Cavia porcellus COMT (Uncharacterized protein)

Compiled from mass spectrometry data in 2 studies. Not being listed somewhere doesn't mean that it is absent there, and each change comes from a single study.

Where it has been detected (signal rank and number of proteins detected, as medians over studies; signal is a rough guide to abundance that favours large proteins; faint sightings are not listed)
* cochlea | #590 of 1300 (1 study)
* sclera | #1900 of 6100 (1 study)
* retina | #2500 of 6600 (1 study)
* choroid | #2500 of 6700 (1 study)